**TG 54:6**

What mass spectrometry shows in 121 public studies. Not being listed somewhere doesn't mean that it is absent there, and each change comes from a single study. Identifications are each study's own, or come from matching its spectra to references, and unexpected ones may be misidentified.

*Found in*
• blood plasma (Homo sapiens): 19 studies
• liver (Mus musculus): 9 studies
• blood plasma (Mus musculus): 8 studies
• blood serum (Homo sapiens): 6 studies
• feces (Homo sapiens): 4 studies
• blood plasma (Rattus norvegicus): 4 studies
• subcutaneous adipose tissue (Homo sapiens): 3 studies
• sciatic nerve (Mus musculus): 3 studies
• breast cancer cell lines (Homo sapiens): 2 studies
• kidney cancer cell lines (Homo sapiens): 2 studies
• liver cancer cell lines (Homo sapiens): 2 studies
• prostate cancer cell lines (Homo sapiens): 2 studies
• stomach cancer cell lines (Homo sapiens): 2 studies
• thyroid cancer cells (Homo sapiens): 2 studies
• urinary tract cancer cells (Homo sapiens): 2 studies
• visceral adipose tissue (Homo sapiens): 2 studies
• urine (Homo sapiens): 2 studies
• Huh-7 Lok cells (Homo sapiens): 2 studies
• liver (Homo sapiens): 2 studies
• heart (Mus musculus): 2 studies
• cecal contents (Mus musculus): 2 studies
• peritoneal macrophages (Mus musculus): 2 studies
• bone marrow-derived macrophages (Mus musculus): 2 studies
• kidney (Mus musculus): 2 studies
• retina (Mus musculus): 2 studies
• skeletal muscle (Mus musculus): 2 studies
• cerebral cortex (Mus musculus): 2 studies
• lung airways (Mus musculus): 2 studies
• blood serum (Mus musculus): 2 studies
• liver (Rattus norvegicus): 2 studies
• feces (microbial community with Homo sapiens): 2 studies
• eggs (Aedes albopictus): 1 study
• bulb (Allium sativum): 1 study
• seed (Arabidopsis thaliana): 1 study
• blood plasma (Bos taurus): 1 study
• uterine flush (Bos taurus): 1 study
• follicular fluid (Bos taurus): 1 study
• duodenum (Canis lupus familiaris): 1 study
• ileum (Canis lupus familiaris): 1 study
• blood plasma (Canis lupus familiaris): 1 study
• autonomic ganglia cancer cell lines (Homo sapiens): 1 study
• biliary tract cancer cell lines (Homo sapiens): 1 study
• bone cancer cell lines (Homo sapiens): 1 study
• central nervous system cancer cell lines (Homo sapiens): 1 study
• endometrium cancer cell lines (Homo sapiens): 1 study
• haematopoietic and lymphoid cancer cell lines (Homo sapiens): 1 study
• large intestine cancer cell lines (Homo sapiens): 1 study
• lung cancer cell lines (Homo sapiens): 1 study
• esophagus cancer cell lines (Homo sapiens): 1 study
• ovary cancer cell lines (Homo sapiens): 1 study
• pancreas cancer cell lines (Homo sapiens): 1 study
• pleura cancer cell lines (Homo sapiens): 1 study
• salivary gland cancer cell lines (Homo sapiens): 1 study
• skin cancer cell lines (Homo sapiens): 1 study
• soft tissue cancer cell lines (Homo sapiens): 1 study
• upper aerodigestive tract cancer cell lines (Homo sapiens): 1 study
• MDA-MB-468 cells (Homo sapiens): 1 study
• adipocytes (Homo sapiens): 1 study
• Huh7 cells (Homo sapiens): 1 study
• GSC 8-11 cells (Homo sapiens): 1 study
• pancreatic cyst fluid (Homo sapiens): 1 study
• skeletal muscle (Homo sapiens): 1 study
• muscle (Homo sapiens): 1 study
• AML cell lines (Homo sapiens): 1 study
• B-cell ALL cell lines (Homo sapiens): 1 study
• B-cell lymphoma cell lines (Homo sapiens): 1 study
• CML cell lines (Homo sapiens): 1 study
• Ewing sarcoma cell lines (Homo sapiens): 1 study
• T-cell ALL cell lines (Homo sapiens): 1 study
• T-cell lymphoma cell lines (Homo sapiens): 1 study
• bile duct cancer cell lines (Homo sapiens): 1 study
• chondrosarcoma cell lines (Homo sapiens): 1 study
• colorectal cancer cell lines (Homo sapiens): 1 study
• endometrial cancer cell lines (Homo sapiens): 1 study
• esophageal cancer cell lines (Homo sapiens): 1 study
• giant cell tumor cells (Homo sapiens): 1 study
• glioma cells (Homo sapiens): 1 study
• other leukemia cell lines (Homo sapiens): 1 study
• NSCLC cell lines (Homo sapiens): 1 study
• small cell lung cancer cells (Homo sapiens): 1 study
• Burkitt lymphoma cell lines (Homo sapiens): 1 study
• diffuse large B-cell lymphoma cell lines (Homo sapiens): 1 study
• Hodgkin lymphoma cell lines (Homo sapiens): 1 study
• medulloblastoma cell lines (Homo sapiens): 1 study
• melanoma cell lines (Homo sapiens): 1 study
• mesothelioma cell lines (Homo sapiens): 1 study
• multiple myeloma cells (Homo sapiens): 1 study
• neuroblastoma cell lines (Homo sapiens): 1 study
• osteosarcoma cell lines (Homo sapiens): 1 study
• ovarian cancer cell lines (Homo sapiens): 1 study
• pancreatic cancer cell lines (Homo sapiens): 1 study
• soft tissue sarcoma cells (Homo sapiens): 1 study
• upper aerodigestive cancer cells (Homo sapiens): 1 study
• K562 cells (Homo sapiens): 1 study
• tongue (Homo sapiens): 1 study
• BT-549 cells (Homo sapiens): 1 study
• CD4+ T cells (Homo sapiens): 1 study
• breast milk (Homo sapiens): 1 study
• prostate (Homo sapiens): 1 study
• 22Rv1 cells (Homo sapiens): 1 study
• BE(2) cells (Homo sapiens): 1 study
• CHLA-122 cells (Homo sapiens): 1 study
• hepatocytes (Homo sapiens): 1 study
• HCT116 cells (Homo sapiens): 1 study
• intestinal lumen (Homo sapiens): 1 study
• stool (Homo sapiens): 1 study
• thyroid (Homo sapiens): 1 study
• aortic valve (Homo sapiens): 1 study
• frontal cortex (Homo sapiens): 1 study
• Hep3B cells (Homo sapiens): 1 study
• HT-1080 cells (Homo sapiens): 1 study
• juvenile whole animal (Metacarcinus magister): 1 study
• proximal small intestine (Mus musculus): 1 study
• distal small intestine (Mus musculus): 1 study
• gastric antrum (Mus musculus): 1 study
• gastric corpus (Mus musculus): 1 study
• dorsal root ganglion (Mus musculus): 1 study
• macrophages (Mus musculus): 1 study
• epididymal adipose tissue (Mus musculus): 1 study
• cecum (Mus musculus): 1 study
• cecum (Mus musculus with Bacteroides thetaiotaomicron): 1 study
• blood serum (Mus musculus with Toxoplasma gondii): 1 study
• inguinal adipose tissue (Mus musculus): 1 study
• perigonadal adipose tissue (Mus musculus): 1 study
• heart ventricle (Mus musculus): 1 study
• MC38 tumor (Mus musculus): 1 study
• visceral adipose tissue (Mus musculus): 1 study
• feces (Mus musculus): 1 study
• CD4+ T cells (Mus musculus): 1 study
• portal vein plasma (Mus musculus): 1 study
• supraspinatus muscle (Rattus norvegicus): 1 study
• distal colon (Rattus norvegicus): 1 study
• colon (Rattus norvegicus): 1 study
• intestinal neoplasm (Rattus norvegicus): 1 study
• blood serum (Rattus norvegicus): 1 study
• gastrocnemius muscle (Rattus norvegicus): 1 study
• heart (Rattus norvegicus): 1 study
• kidney (Rattus norvegicus): 1 study
• lung (Rattus norvegicus): 1 study
• fruit (Solanum lycopersicum): 1 study
• cultured cells (Trypanosoma brucei brucei): 1 study

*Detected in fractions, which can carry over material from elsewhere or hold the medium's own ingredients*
• corpus luteum, lipid droplets (Bos taurus): 1 study
• culture medium (Homo sapiens): 1 study
• blood plasma, HDL (Homo sapiens): 1 study
• skeletal muscle, mitochondria (Homo sapiens): 1 study
• frontal cortex, extracellular vesicles (Homo sapiens): 1 study
• gastric antrum, isolated glands (Mus musculus): 1 study
• gastric corpus, isolated glands (Mus musculus): 1 study
• kidney cortex, mitochondria (Rattus norvegicus): 1 study
• cultured cells, culture medium (Veillonella parvula): 1 study

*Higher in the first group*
• calcific vs mildly diseased section [tricuspid aortic valve tissue from female patients with fibro-calcific aortic valve disease]: 1.7× (n=6)
• diabetic (type 1 diabetes) vs non-diabetic [plasma of 36-week-old non-obese diabetic (NOD) mice]: 2.7× (n=30)
• db/db diabetic vs db/m control [blood plasma of mice]: 2× (n=5)
• 2 h after GLA-rich meal vs fasting baseline [blood plasma of healthy adults in a meal-challenge crossover study]: 3.6× (n=22)
• 2 h vs 0 h after a gamma-linolenic acid (borage oil) meal [blood plasma of healthy adult volunteers]: 4.2× (n=22)
• 4 h vs 0 h after a gamma-linolenic acid (borage oil) meal [blood plasma of healthy adult volunteers]: 4× (n=22)
• 2 h after GLA-rich borage oil meal vs before the meal [blood plasma of healthy adults]: 5.3× (n=22)
• 4 h after GLA-rich borage oil meal vs before the meal [blood plasma of healthy adults]: 4.5× (n=22)
• 2 h vs 0 h after gamma-linolenic acid fat meal [blood plasma of healthy adults]: 5.5× (n=22)
• 4 h vs 0 h after gamma-linolenic acid fat meal [blood plasma of healthy adults]: 4.6× (n=22)
• 2 h vs 0 h after a control fat meal [blood plasma of healthy adults]: 3.4× (n=20)
• 2 h vs 0 h after a gamma-linolenic acid-rich fat meal [blood plasma of healthy adults]: 4.2× (n=22)
• 4 h vs 0 h after a gamma-linolenic acid-rich fat meal [blood plasma of healthy adults]: 3.7× (n=22)
• 4 h after GLA fat meal vs baseline [blood plasma of healthy adult volunteers]: 4.2× (n=22)
• 4 h vs 0 h after control fat meal [blood plasma of healthy adult humans]: 3× (n=20)
• 2 h vs 0 h after gamma-linolenic acid fat meal [blood plasma of healthy adult humans]: 5× (n=22)
• 4 h vs 0 h after gamma-linolenic acid fat meal [blood plasma of healthy adult humans]: 4.2× (n=22)
• 2 h after GLA-rich borage oil meal vs before the meal [blood plasma of healthy adults]: 4.7× (n=22)
• 4 h after GLA-rich borage oil meal vs before the meal [blood plasma of healthy adults]: 3.9× (n=22)
• 4 h after gamma-linolenic acid (borage oil) meal vs before the meal [blood plasma of healthy adults]: 3.6× (n=22)
• high-fat diet vs low-fat control diet, before meal [blood plasma of rats fed a high-fat diet vs blood plasma of rats fed a low-fat control diet]: 1.8× (n=10)
• streptozotocin-induced diabetes (16 weeks) vs non-diabetic vehicle [blood plasma of adult male FVB/NJ mice]: 4.1× (n=6)
• high fat diet vs control diet, in Chchd10 S55L mutant mice [serum of 250-day-old female mice]: 2.1× (n=6)
• PTEN, TP53, CDKN2A and CDKN2B knockout vs wild type, both 1 month old [human iPSC-derived brain organoids]: 3.9× (n=5)
• PTEN and TP53 knockout vs wild type, both 4 months old [human iPSC-derived brain organoids]: 4.3× (n=5)
• PTEN, TP53, CDKN2A and CDKN2B knockout vs wild type, both 4 months old [human iPSC-derived brain organoids]: 3.8× (n=5)
• eleostearic acid (25 µM, 8 h) vs vehicle, both with non-targeting siRNA [human BT-549 breast cancer cells]: 7.5× (n=3)
• eleostearic acid (25 µM, 8 h) vs vehicle, both with ACSL1 siRNA [human BT-549 breast cancer cells]: 5.8× (n=3)
• high-fat diet vs control diet, at 16 weeks [dorsal root ganglia of male C57BL/6 mice]: 7.5× (n=10)
• high-fat diet vs control diet, at 24 weeks [dorsal root ganglia of male C57BL/6 mice]: 5.8× (n=10)
• vegan diet vs omnivore diet [stool of healthy adult volunteers]: 2.5× (n=8)
• outer layer of 3D spheroid vs 2D monolayer [human HCT 116 colon carcinoma cells]: 15× (n=4)
• infarct region 3 h after ischemia/reperfusion vs sham control [left ventricle heart tissue of mice]: 5× (n=6)
• border region 3 h after ischemia/reperfusion vs sham control [left ventricle heart tissue of mice]: 2.7× (n=6)
• oleic acid (24 h) vs basal medium, in wild-type PNPLA3 cells [human Hep3B cells expressing wild-type PNPLA3]: 1.7× (n=12)
• PFOA vs vehicle [liver of male humanized PPARa mice]: 2.3× (n=5)
• maternal high-fat diet vs maternal control diet, offspring on control diet [liver of adult male C57BL/6 mice]: 5.9× (n=5)
• high-fat diet for mother and offspring vs control diet for both [liver of adult male C57BL/6 mice]: 7.4× (n=4)
• db/db diabetic vs db/m control [sciatic nerve of mice]: 1.8× (n=10)
• obese vs lean, subcutaneous depot [subcutaneous white adipose tissue pools from humans]: 2.5× (n=3)

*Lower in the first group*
• saturated fat diet (4 weeks) vs baseline [blood plasma from adult women]: 2.1× (n=7)
• isoproterenol-induced myocardial ischemia vs control [plasma of male Sprague-Dawley rats]: 1.6× (n=6)
• after meal vs before meal, high-fat diet [blood plasma of rats fed a high-fat diet]: 1.7× (n=10)
• myriocin vs no myriocin, both on trans-unsaturated high-fat diet [blood plasma of Ldlr-/- mice fed a high-fat diet enriched in trans unsaturated fatty acids]: 1.9× (n=10)
• alkylglycerol diet vs standard chow, in dilated cardiomyopathy [blood plasma of 26-week-old female mice]: 1.6× (n=7)
• alkylglycerol diet vs standard chow, in non-transgenic mice [blood plasma of 26-week-old female mice]: 2.4× (n=11)
• alkylglycerol diet vs standard chow, in dilated cardiomyopathy [blood plasma of 26-week-old male mice]: 1.5× (n=8)
• MMV688958 (0.5 µM, 5 h) vs DMSO [cultured bloodstream-form Trypanosoma brucei brucei strain 427 cells]: 1.6× (n=4)
• diet reversal to 10% fat vs continued high-fat diet, at 24 weeks [dorsal root ganglia of male C57BL/6 mice]: 3.8× (n=10)
• diet reversal to 10% fat vs continued high-fat diet, both with streptozotocin, at 24 weeks [dorsal root ganglia of male C57BL/6 mice]: 4.2× (n=10)
• exclusive enteral nutrition diet vs omnivore diet [stool of healthy adult volunteers]: 5.4× (n=10)
• moderate/severe vs mild disease activity at week 0, before treatment [stool of children with ulcerative colitis]: 4.6× (n=12)
• 8 weeks of endurance training vs sedentary control [heart of adult male F344 rats]: 1.5× (n=5)
• dilated cardiomyopathy vs non-transgenic, both on standard chow [ventricles of 26-week-old female mice]: 2.4× (n=8)
• alkylglycerol diet vs standard chow, in dilated cardiomyopathy [ventricles of 26-week-old female mice]: 2.4× (n=7)
• alkylglycerol diet vs standard chow, in non-transgenic mice [ventricles of 26-week-old female mice]: 2.6× (n=11)
• alkylglycerol diet vs standard chow, in dilated cardiomyopathy [ventricles of 26-week-old male mice]: 2.6× (n=8)
• alkylglycerol diet vs standard chow, in non-transgenic mice [ventricles of 26-week-old male mice]: 1.9× (n=7)
• aged (112 weeks) vs young (8 weeks) [liver of male C57BL/6J mice]: 1.6× (n=5)
• macrophage Hif1a knockout vs wild type, maternal high-fat diet and control diet for offspring [liver of adult male C57BL/6 mice]: 7.9× (n=5)
• trans-fatty-acid vs cis-fatty-acid high-fat diet [liver of Ldlr-/- mice]: 1.7× (n=10)
• house dust mite sensitization vs saline, filtered air [microdissected lung airways of adult male BALB/c mice]: 2.1× (n=8)
• high fat diet vs control diet [visceral adipose tissue of C57BL/6 mice bearing MC38 tumors]: 2.6× (n=5)

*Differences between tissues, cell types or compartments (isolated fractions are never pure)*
• bone marrow-derived macrophages vs resident peritoneal macrophages [Mus musculus]: 3.1× lower (n=6)
• infarct vs remote region 3 days after ischemia/reperfusion [left ventricle heart tissue of mice]: 1.9× lower (n=6)